== Pseudomonas putida PP_2084 (Putative 4-hydroxy-4-methyl-2-oxoglutarate aldolase) ==

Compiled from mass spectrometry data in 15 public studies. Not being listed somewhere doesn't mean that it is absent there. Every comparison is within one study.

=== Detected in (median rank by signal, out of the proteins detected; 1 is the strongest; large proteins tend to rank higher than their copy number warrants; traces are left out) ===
cultured cells; no. 440 of 2000 (15 studies, middle half 400 to 570)

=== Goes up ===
acetate vs glucose as carbon source, in Pseudomonas putida KT2440 wild-type strain cultures: 2.4-fold (n=3)
CRISPRi PP_0368+PP_0528+PP_0812 vs control strain, in Pseudomonas putida KT2440 CRISPRi strains engineered for isoprenol production: 1.6-fold (n=3)
CRISPRi PP_0751+PP_4191 vs control strain, in Pseudomonas putida KT2440 CRISPRi strains engineered for isoprenol production: 1.5-fold (n=3)
CRISPRi PP_0813+PP_0814+PP_0815 vs control strain, in Pseudomonas putida KT2440 CRISPRi strains engineered for isoprenol production: 1.8-fold (n=3)
CRISPRi PP_0814+PP_0815+PP_1506 vs control strain, in Pseudomonas putida KT2440 CRISPRi strains engineered for isoprenol production: 1.9-fold (n=3)

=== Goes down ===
isoprenol vs no isoprenol, in Pseudomonas putida KT2440 strain HGL0638 cultured in M9 glucose medium: 2.3-fold (n=3)